== Mus musculus Nsmaf – Protein FAN ==

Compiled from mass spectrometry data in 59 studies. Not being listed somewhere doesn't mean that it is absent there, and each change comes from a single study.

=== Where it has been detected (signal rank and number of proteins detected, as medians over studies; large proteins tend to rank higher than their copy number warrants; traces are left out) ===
Hepa 1-6 cells; no. 2000 of 6100 (2 studies, 1700 to 2400)
alveolar macrophages; no. 1800 of 4000 (1 study)
B cells; no. 2400 of 6000 (3 studies, 660 to 3300)
natural killer cells; no. 2200 of 4600 (2 studies, 1900 to 2600)
osteoclasts; no. 2000 of 3400 (1 study)
activated B cells; no. 3100 of 7800 (2 studies, 2500 to 3700)
embryonic fibroblasts; no. 3100 of 6700 (5 studies, 1900 to 5000)
spleen B cells; no. 3200 of 5900 (2 studies, 2900 to 3600)
mini-oocytes; no. 3300 of 6000 (1 study)
anterior presomitic mesoderm; no. 3900 of 7500 (1 study)
posterior presomitic mesoderm; no. 3900 of 7400 (1 study)
somites; no. 4100 of 7500 (1 study)
Th2 cells; no. 4100 of 7200 (2 studies)
blood progenitor cells; no. 4400 of 8300 (1 study)
B16-F10 cells; no. 4200 of 7400 (1 study)
T cells; no. 4200 of 7400 (1 study)
cytotoxic T cells; no. 4200 of 6800 (3 studies, 4100 to 4400)
spermatogonia; no. 4300 of 7300 (1 study)
MutuDC cells; no. 4100 of 6400 (1 study)
blood myeloid cells; no. 4000 of 6000 (1 study)
muscle stem cells; no. 4300 of 6900 (1 study)
head; no. 4000 of 5800 (1 study)
spinal cord macrophages; no. 4800 of 8400 (1 study)
bone marrow-derived macrophages; no. 4800 of 8000 (2 studies, 4200 to 5400)
embryo head; no. 4600 of 7400 (1 study)
thymus; no. 4900 of 7900 (2 studies, 4700 to 5100)
neuroblastoma tumor; no. 5000 of 8200 (2 studies, 4000 to 6100)
CD8+ T cells; no. 4600 of 7000 (6 studies, 3700 to 5200)
ML-1 cells; no. 4600 of 7000 (1 study)
NIH-3T3 cells; no. 4600 of 6800 (1 study)
spinal cord stem cell cultures; no. 4900 of 7700 (1 study)
microglia; no. 5000 of 7400 (1 study)
spleen; no. 5400 of 8300 (3 studies, 4600 to 6300)
lung; no. 6000 of 9700 (1 study)
glomeruli; no. 6600 of 9700 (1 study)

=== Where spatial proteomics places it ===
cytoplasm; liver

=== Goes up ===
mouse embryonic stem cells (E14TG2a) differentiated towards epiblast-like cells; 24 h of epiblast-like cell induction vs untreated: 3.2× (n=4)
mouse embryonic stem cell-derived gastruloids; 120 h vs 0 h: quantified only in 120 h (n=3)
medium conditioned for 24 h by gonadal white adipose tissue adipocytes from high-fat-diet-fed mice; medium from Atg7 knockout adipocytes vs medium from wild type adipocytes, both on high-fat diet: 1.7× (n=4)
cultured mouse keratinocytes co-cultured with dermal fibroblasts; Foxn1 overexpression vs GFP control, both in normoxia: 5.7×
cultured mouse keratinocytes co-cultured with dermal fibroblasts; Foxn1 overexpression vs GFP control, both in hypoxia: 4.1×
cytoplasmic fraction of livers from 3-month-old C57BL/6 mice; hepatocyte-specific Atg7 knockout vs control: 4.1×
cytoplasmic fraction of livers from 3-month-old C57BL/6 mice; hepatocyte Atg7 knockout with p62 S351A vs control: 2.5×

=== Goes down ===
secreted proteins in concentrated culture supernatant of mouse 9091 pancreatic cancer cells; trametinib plus nintedanib (7 days) vs untreated: 1.7× (n=3)
splenic CD23+ B cells from mice, purified and stimulated in vitro; TLR9 ligand added vs none, in wild-type B cells stimulated with anti-IgM and anti-CD40: 1.7× (n=4)
splenic CD23+ B cells from mice, purified and stimulated in vitro; TLR9 ligand added vs none, in Rock1 knockout B cells stimulated with anti-IgM and anti-CD40: 1.7× (n=4)
B cells purified from lymph nodes of adult C57BL/6 mice; anti-CD40 + IL-4 (40 h) vs naive: 1.5× (n=3)
B cells purified from lymph nodes of adult C57BL/6 mice; anti-IgM + anti-CD40 (40 h) vs naive: 1.9× (n=3)
brain of C57BL/6J mice; 4 weeks vs 1 week of age: 1.6× (n=9)
mouse Hepa1-6 hepatoma cells; 6-AN/Cys@ZIF-8 (24 h) vs untreated: 1.5× (n=4)